Protein abundance in the human U-937 monocytic cell line (1 to 242 of 5814)

U-937 is a human cell line established from a histiocytic lymphoma that behaves like immature monocytes and is often used as a myeloid leukemia model. Cells were cultured in RPMI 1640 with fetal bovine serum, lysed whole and analysed by label-free mass spectrometry alongside a panel of leukemia lines.

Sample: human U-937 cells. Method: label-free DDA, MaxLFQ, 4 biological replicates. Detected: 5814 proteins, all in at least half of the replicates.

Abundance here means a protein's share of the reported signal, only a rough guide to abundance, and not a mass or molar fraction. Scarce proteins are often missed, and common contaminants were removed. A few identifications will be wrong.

ACTG1 (Actin, cytoplasmic 2) [P63261]: 15000 ppm
HSP90AB1 (Heat shock protein HSP 90-beta) [P08238]: 13000 ppm
PKM (Pyruvate kinase PKM) [P14618]: 11000 ppm
EEF1A1/EEF1A1P5 (Elongation factor 1-alpha 1) [P68104]: 9600 ppm
ENO1 (Alpha-enolase) [P06733]: 9000 ppm
EEF2 (Elongation factor 2) [P13639]: 9000 ppm
H2AC18/H2AC20 (Histone H2A type 2-A) [Q6FI13]: 8600 ppm
FLNA (Filamin-A) [P21333]: 8300 ppm
H2BC4/H2BC12/H2BC12L/… (Histone H2B type 1-C/E/F/G/I) [P62807]: 8300 ppm
GAPDH (Glyceraldehyde-3-phosphate dehydrogenase) [P04406]: 8200 ppm
HSPA8 (Heat shock cognate 71 kDa protein) [P11142]: 7500 ppm
TUBB (Tubulin beta chain) [P07437]: 7200 ppm
P4HB (Protein disulfide-isomerase) [P07237]: 7100 ppm
TUBA1B (Tubulin alpha-1B chain) [P68363]: 7000 ppm
HSPD1 (60 kDa heat shock protein, mitochondrial) [P10809]: 6900 ppm
LCP1 (Plastin-2) [P13796]: 6400 ppm
ALDOA (Fructose-bisphosphate aldolase A) [P04075]: 6300 ppm
MSN (Moesin) [P26038]: 6000 ppm
CALR (Calreticulin) [P27797]: 5400 ppm
NCL (Nucleolin) [P19338]: 5300 ppm
PGK1 (Phosphoglycerate kinase 1) [P00558]: 5200 ppm
H4C1 (Histone H4) [P62805]: 5000 ppm
HNRNPA2B1 (Heterogeneous nuclear ribonucleoproteins A2/B1) [P22626]: 4900 ppm
PPIA (Peptidyl-prolyl cis-trans isomerase A) [P62937]: 4700 ppm
MYH9 (Myosin-9) [P35579]: 4300 ppm
NPM1 (Nucleophosmin) [P06748]: 3900 ppm
GPI (Glucose-6-phosphate isomerase) [P06744]: 3900 ppm
PDIA3 (Protein disulfide-isomerase A3) [P30101]: 3600 ppm
TKT (Transketolase) [P29401]: 3500 ppm
PRKDC (DNA-dependent protein kinase catalytic subunit) [P78527]: 3400 ppm
ACTN4 (Alpha-actinin-4) [O43707]: 3400 ppm
H1-2 (Histone H1.2) [P16403]: 3400 ppm
FASN (Fatty acid synthase) [P49327]: 3200 ppm
HNRNPK (Heterogeneous nuclear ribonucleoprotein K) [P61978]: 3100 ppm
HNRNPU (Heterogeneous nuclear ribonucleoprotein U) [Q00839]: 3100 ppm
HSPA5 (Endoplasmic reticulum chaperone BiP) [P11021]: 3000 ppm
LDHA (L-lactate dehydrogenase A chain) [P00338]: 3000 ppm
TMSB4X (Thymosin beta-4) [P62328]: 3000 ppm
PLEC (Plectin) [Q15149]: 2900 ppm
CFL1 (Cofilin-1) [P23528]: 2800 ppm
CORO1A (Coronin-1A) [P31146]: 2700 ppm
HSP90AA1 (Heat shock protein HSP 90-alpha) [P07900]: 2700 ppm
HSPA9 (Stress-70 protein, mitochondrial) [P38646]: 2700 ppm
TPI1 (Triosephosphate isomerase) [P60174]: 2600 ppm
HNRNPA1 (Heterogeneous nuclear ribonucleoprotein A1) [P09651]: 2600 ppm
YWHAE (14-3-3 protein epsilon) [P62258]: 2600 ppm
HNRNPM (Heterogeneous nuclear ribonucleoprotein M) [P52272]: 2600 ppm
TPM3 (Tropomyosin alpha-3 chain) [P06753]: 2500 ppm
CLTC (Clathrin heavy chain 1) [Q00610]: 2400 ppm
CCT8 (T-complex protein 1 subunit theta) [P50990]: 2400 ppm
CCT2 (T-complex protein 1 subunit beta) [P78371]: 2400 ppm
PRDX1 (Peroxiredoxin-1) [Q06830]: 2400 ppm
UBA1 (Ubiquitin-like modifier-activating enzyme 1) [P22314]: 2300 ppm
HNRNPA3 (Heterogeneous nuclear ribonucleoprotein A3) [P51991]: 2200 ppm
DHX9 (ATP-dependent RNA helicase A) [Q08211]: 2200 ppm
LDHB (L-lactate dehydrogenase B chain) [P07195]: 2200 ppm
GLO1 (Lactoylglutathione lyase) [Q04760]: 2100 ppm
SLC25A6 (ADP/ATP translocase 3) [P12236]: 2100 ppm
ATP5F1B (ATP synthase F(1) complex subunit beta, mitochondrial) [P06576]: 2100 ppm
EEF1G (Elongation factor 1-gamma) [P26641]: 2000 ppm
VCP (Transitional endoplasmic reticulum ATPase) [P55072]: 2000 ppm
H3C15 (Histone H3.2) [Q71DI3]: 2000 ppm
PFN1 (Profilin-1) [P07737]: 2000 ppm
LRPPRC (Leucine-rich PPR motif-containing protein, mitochondrial) [P42704]: 2000 ppm
HNRNPC (Heterogeneous nuclear ribonucleoproteins C1/C2) [P07910]: 2000 ppm
CCT3 (T-complex protein 1 subunit gamma) [P49368]: 2000 ppm
EIF4A1 (Eukaryotic initiation factor 4A-I) [P60842]: 2000 ppm
YWHAZ (14-3-3 protein zeta/delta) [P63104]: 2000 ppm
DDX5 (Probable ATP-dependent RNA helicase DDX5) [P17844]: 2000 ppm
CTSD (Cathepsin D) [P07339]: 2000 ppm
ANXA2/ANXA2P2 (Annexin A2) [P07355]: 2000 ppm
ANXA6 (Annexin) [E5RK69]: 2000 ppm
HSP90B1 (Endoplasmin) [P14625]: 1900 ppm
SERBP1 (SERPINE1 mRNA-binding protein 1) [Q8NC51]: 1900 ppm
TLN1 (Talin-1) [Q9Y490]: 1900 ppm
ATP5F1A (ATP synthase F(1) complex subunit alpha, mitochondrial) [P25705]: 1900 ppm
RPS3 (Small ribosomal subunit protein uS3) [P23396]: 1900 ppm
RPS3A (Small ribosomal subunit protein eS1) [P61247]: 1800 ppm
PTBP1 (Polypyrimidine tract-binding protein 1) [P26599]: 1800 ppm
RPS4X (Small ribosomal subunit protein eS4, X isoform) [P62701]: 1800 ppm
TCP1 (T-complex protein 1 subunit alpha) [P17987]: 1800 ppm
MCM6 (DNA replication licensing factor MCM6) [Q14566]: 1800 ppm
MDH2 (Malate dehydrogenase, mitochondrial) [P40926]: 1700 ppm
ARHGDIB (Rho GDP-dissociation inhibitor 2) [P52566]: 1700 ppm
CCT4 (T-complex protein 1 subunit delta) [P50991]: 1700 ppm
HNRNPH1 (Heterogeneous nuclear ribonucleoprotein H) [P31943]: 1700 ppm
CANX (Calnexin) [P27824]: 1700 ppm
CCT5 (T-complex protein 1 subunit epsilon) [P48643]: 1700 ppm
RBBP4 (Histone-binding protein RBBP4) [Q09028]: 1700 ppm
PCBP1 (Poly(rC)-binding protein 1) [Q15365]: 1700 ppm
CAT (Catalase) [P04040]: 1700 ppm
NME2 (Nucleoside diphosphate kinase B) [P22392]: 1700 ppm
PABPC1 (Polyadenylate-binding protein 1) [P11940]: 1700 ppm
IPO5 (Importin-5) [O00410]: 1700 ppm
HNRNPL (Heterogeneous nuclear ribonucleoprotein L) [P14866]: 1600 ppm
IQGAP1 (Ras GTPase-activating-like protein IQGAP1) [P46940]: 1600 ppm
TAGLN2 (Transgelin-2) [P37802]: 1600 ppm
EPRS1 (Bifunctional glutamate/proline--tRNA ligase) [P07814]: 1600 ppm
CCT6A (T-complex protein 1 subunit zeta) [P40227]: 1600 ppm
IMPDH2 (Inosine-5'-monophosphate dehydrogenase 2) [P12268]: 1600 ppm
GDI2 (Rab GDP dissociation inhibitor beta) [P50395]: 1600 ppm
RAN (GTP-binding nuclear protein Ran) [P62826]: 1600 ppm
RPL3 (Large ribosomal subunit protein uL3) [P39023]: 1600 ppm
KPNB1 (Importin subunit beta-1) [Q14974]: 1600 ppm
MTHFD1 (C-1-tetrahydrofolate synthase, cytoplasmic) [P11586]: 1600 ppm
SFPQ (Splicing factor, proline- and glutamine-rich) [P23246]: 1500 ppm
PCNA (Proliferating cell nuclear antigen) [P12004]: 1500 ppm
MCM3 (DNA replication licensing factor MCM3) [P25205]: 1500 ppm
CAPG (Macrophage-capping protein) [P40121]: 1500 ppm
RACK1 (Small ribosomal subunit protein RACK1) [P63244]: 1500 ppm
PGAM1 (Phosphoglycerate mutase 1) [P18669]: 1500 ppm
DYNC1H1 (Cytoplasmic dynein 1 heavy chain 1) [Q14204]: 1500 ppm
EEF1D (Elongation factor 1-delta) [P29692]: 1400 ppm
STIP1 (Stress-induced-phosphoprotein 1) [P31948]: 1400 ppm
CLIC1 (Chloride intracellular channel protein 1) [O00299]: 1400 ppm
DUT (Deoxyuridine 5'-triphosphate nucleotidohydrolase, mitochondrial) [P33316]: 1400 ppm
PARP1 (Poly [ADP-ribose] polymerase 1) [P09874]: 1400 ppm
CCT7 (T-complex protein 1 subunit eta) [Q99832]: 1400 ppm
FABP5 (Fatty acid-binding protein 5) [Q01469]: 1400 ppm
RPL6 (Large ribosomal subunit protein eL6) [Q02878]: 1400 ppm
S100A11 (Protein S100-A11) [P31949]: 1400 ppm
TRIM28 (Transcription intermediary factor 1-beta) [Q13263]: 1400 ppm
CAP1 (Adenylyl cyclase-associated protein 1) [Q01518]: 1400 ppm
EIF5A/EIF5AL1 (Eukaryotic translation initiation factor 5A-1) [P63241]: 1400 ppm
EIF3A (Eukaryotic translation initiation factor 3 subunit A) [Q14152]: 1400 ppm
LGALS1 (Galectin-1) [P09382]: 1400 ppm
PPIB (Peptidyl-prolyl cis-trans isomerase B) [P23284]: 1400 ppm
DDX39B (Spliceosome RNA helicase DDX39B) [Q13838]: 1400 ppm
MCM7 (DNA replication licensing factor MCM7) [P33993]: 1400 ppm
TALDO1 (Transaldolase) [P37837]: 1400 ppm
TUFM (Elongation factor Tu, mitochondrial) [P49411]: 1400 ppm
XRCC5 (X-ray repair cross-complementing protein 5) [P13010]: 1300 ppm
RPL4 (Large ribosomal subunit protein uL4) [P36578]: 1300 ppm
PARK7 (Parkinson disease protein 7) [Q99497]: 1300 ppm
RPS27A (Ubiquitin-ribosomal protein eS31 fusion protein) [P62979]: 1300 ppm
TXN (Thioredoxin) [P10599]: 1300 ppm
MCM4 (DNA replication licensing factor MCM4) [P33991]: 1300 ppm
HNRNPR (Heterogeneous nuclear ribonucleoprotein R) [O43390]: 1300 ppm
RPN1 (Dolichyl-diphosphooligosaccharide--protein glycosyltransferase subunit 1) [P04843]: 1300 ppm
PDIA6 (Protein disulfide-isomerase A6) [Q15084]: 1300 ppm
RNH1 (Ribonuclease inhibitor) [P13489]: 1300 ppm
RPLP0/RPLP0P6 (Large ribosomal subunit protein uL10) [P05388]: 1300 ppm
PGD (6-phosphogluconate dehydrogenase, decarboxylating) [P52209]: 1300 ppm
SND1 (Staphylococcal nuclease domain-containing protein 1) [Q7KZF4]: 1300 ppm
STMN1 (Stathmin) [P16949]: 1300 ppm
PA2G4 (Proliferation-associated protein 2G4) [Q9UQ80]: 1300 ppm
ANP32A (Acidic leucine-rich nuclear phosphoprotein 32 family member A) [P39687]: 1300 ppm
RPLP2 (Large ribosomal subunit protein P2) [P05387]: 1300 ppm
RPL5 (Large ribosomal subunit protein uL18) [P46777]: 1300 ppm
OLA1 (Obg-like ATPase 1) [Q9NTK5]: 1300 ppm
TPT1 (Translationally-controlled tumor protein) [P13693]: 1300 ppm
ILF3 (Interleukin enhancer-binding factor 3) [Q12906]: 1200 ppm
RPL7A (Large ribosomal subunit protein eL8) [P62424]: 1200 ppm
XRCC6 (X-ray repair cross-complementing protein 6) [P12956]: 1200 ppm
SSB (Lupus La protein) [P05455]: 1200 ppm
HNRNPD (Heterogeneous nuclear ribonucleoprotein D0) [Q14103]: 1200 ppm
CSE1L (Exportin-2) [P55060]: 1200 ppm
HSPB1 (Heat shock protein beta-1) [P04792]: 1200 ppm
HADHA (Trifunctional enzyme subunit alpha, mitochondrial) [P40939]: 1200 ppm
KHSRP (Far upstream element-binding protein 2) [Q92945]: 1200 ppm
NONO (Non-POU domain-containing octamer-binding protein) [Q15233]: 1200 ppm
SOD1 (Superoxide dismutase [Cu-Zn]) [P00441]: 1200 ppm
RPL8 (Large ribosomal subunit protein uL2) [P62917]: 1200 ppm
RPS5 (Small ribosomal subunit protein uS7) [P46782]: 1200 ppm
AHNAK (Neuroblast differentiation-associated protein AHNAK) [Q09666]: 1200 ppm
SNRNP200 (U5 small nuclear ribonucleoprotein 200 kDa helicase) [O75643]: 1200 ppm
FLNB (Filamin-B) [O75369]: 1200 ppm
SERPINB1 (Leukocyte elastase inhibitor) [P30740]: 1200 ppm
RPS2 (Small ribosomal subunit protein uS5) [P15880]: 1200 ppm
RPS19 (Small ribosomal subunit protein eS19) [P39019]: 1200 ppm
PPP2R1A (Serine/threonine-protein phosphatase 2A 65 kDa regulatory subunit A alpha isoform) [P30153]: 1200 ppm
RPL15 (Large ribosomal subunit protein eL15) [P61313]: 1100 ppm
DDX21 (Nucleolar RNA helicase 2) [Q9NR30]: 1100 ppm
YWHAG (14-3-3 protein gamma) [P61981]: 1100 ppm
MCM5 (DNA replication licensing factor MCM5) [P33992]: 1100 ppm
AK2 (Adenylate kinase 2, mitochondrial) [P54819]: 1100 ppm
MCM2 (DNA replication licensing factor MCM2) [P49736]: 1100 ppm
RBBP7 (Histone-binding protein RBBP7) [Q16576]: 1100 ppm
LMNB1 (Lamin-B1) [P20700]: 1100 ppm
GANAB (Neutral alpha-glucosidase AB) [Q14697]: 1100 ppm
CAD (Multifunctional protein CAD) [P27708]: 1100 ppm
PTMA (Prothymosin alpha) [P06454]: 1100 ppm
DDX3X (ATP-dependent RNA helicase DDX3X) [O00571]: 1100 ppm
PHB1 (Prohibitin 1) [P35232]: 1100 ppm
LRPAP1 (Alpha-2-macroglobulin receptor-associated protein) [P30533]: 1100 ppm
RPL11 (Large ribosomal subunit protein uL5) [P62913]: 1100 ppm
RPL12 (Large ribosomal subunit protein uL11) [P30050]: 1100 ppm
RPL17 (Large ribosomal subunit protein uL22) [P18621]: 1100 ppm
GART (Trifunctional purine biosynthetic protein adenosine-3) [P22102]: 1100 ppm
RPSA (Small ribosomal subunit protein uS2) [P08865]: 1100 ppm
SYNCRIP (Heterogeneous nuclear ribonucleoprotein Q) [O60506]: 1100 ppm
YARS1 (Tyrosine--tRNA ligase, cytoplasmic) [P54577]: 1100 ppm
VARS1 (Valine--tRNA ligase) [P26640]: 1100 ppm
CES1 (Liver carboxylesterase 1) [P23141]: 1100 ppm
RPL10A (Large ribosomal subunit protein uL1) [P62906]: 1000 ppm
RPS9 (Small ribosomal subunit protein uS4) [P46781]: 1000 ppm
DARS1 (Aspartate--tRNA ligase, cytoplasmic) [P14868]: 1000 ppm
EIF4G1 (Eukaryotic translation initiation factor 4 gamma 1) [Q04637]: 1000 ppm
PRDX6 (Peroxiredoxin-6) [P30041]: 1000 ppm
ACTN1 (Alpha-actinin-1) [P12814]: 1000 ppm
HMGB1/HMGB1P1 (High mobility group protein B1) [P09429]: 1000 ppm
MATR3 (Matrin-3) [A8MXP9]: 1000 ppm
NUDC (Nuclear migration protein nudC) [Q9Y266]: 1000 ppm
MOB4 (MOB-like protein phocein) [Q9Y3A3]: 1000 ppm
HSPH1 (Heat shock protein 105 kDa) [Q92598]: 990 ppm
CALM1 (Calmodulin) [E7EMB3]: 990 ppm
PDCD6IP (Programmed cell death 6-interacting protein) [Q8WUM4]: 980 ppm
ACLY (ATP-citrate synthase) [P53396]: 980 ppm
HSPE1 (10 kDa heat shock protein, mitochondrial) [P61604]: 970 ppm
RPS13 (Small ribosomal subunit protein uS15) [P62277]: 950 ppm
RPS10-NUDT3 (Small ribosomal subunit protein eS10) [S4R435]: 950 ppm
PHGDH (D-3-phosphoglycerate dehydrogenase) [O43175]: 950 ppm
RPS18 (Small ribosomal subunit protein uS13) [P62269]: 940 ppm
SET (Protein SET) [Q01105]: 940 ppm
RPL7 (Large ribosomal subunit protein uL30) [P18124]: 940 ppm
VCL (Vinculin) [P18206]: 930 ppm
RPS12 (Small ribosomal subunit protein eS12) [P25398]: 930 ppm
IDH1 (Isocitrate dehydrogenase [NADP] cytoplasmic) [O75874]: 930 ppm
EIF5B (Eukaryotic translation initiation factor 5B) [O60841]: 920 ppm
ATIC (Bifunctional purine biosynthesis protein ATIC) [P31939]: 920 ppm
HNRNPA0 (Heterogeneous nuclear ribonucleoprotein A0) [Q13151]: 920 ppm
VIM (Vimentin) [P08670]: 920 ppm
RCC2 (Protein RCC2) [Q9P258]: 910 ppm
PRPF8 (Pre-mRNA-processing-splicing factor 8) [Q6P2Q9]: 910 ppm
SF3B1 (Splicing factor 3B subunit 1) [O75533]: 910 ppm
PAICS (Bifunctional phosphoribosylaminoimidazole carboxylase/phosphoribosylaminoimidazole succinocarboxamide synthetase) [P22234]: 910 ppm
ATP1A1 (Sodium/potassium-transporting ATPase subunit alpha-1) [P05023]: 900 ppm
WDR1 (WD repeat-containing protein 1) [O75083]: 900 ppm
YBX1 (Y-box-binding protein 1) [P67809]: 890 ppm
EIF2S3/EIF2S3B (Eukaryotic translation initiation factor 2 subunit 3) [P41091]: 890 ppm
TPP2 (Tripeptidyl-peptidase 2) [P29144]: 890 ppm
ITGB2 (Integrin beta-2) [P05107]: 890 ppm
EEF1B2 (Elongation factor 1-beta) [P24534]: 880 ppm
RPS8 (Small ribosomal subunit protein eS8) [P62241]: 880 ppm
RPS7 (Small ribosomal subunit protein eS7) [P62081]: 870 ppm
MAPRE1 (Microtubule-associated protein RP/EB family member 1) [Q15691]: 860 ppm
XPO1 (Exportin-1) [O14980]: 850 ppm
PEBP1 (Phosphatidylethanolamine-binding protein 1) [P30086]: 840 ppm
NASP (Nuclear autoantigenic sperm protein) [P49321]: 840 ppm
RPL10 (Large ribosomal subunit protein uL16) [P27635]: 830 ppm
MDH1 (Malate dehydrogenase, cytoplasmic) [P40925]: 830 ppm
MYL6 (Myosin light polypeptide 6) [P60660]: 830 ppm

Besides housekeeping glycolytic enzymes, chaperones and histones, leukocyte-type cytoskeletal proteins such as plastin-2 (LCP1), coronin-1A and moesin are among the most abundant, as expected for a hematopoietic cell.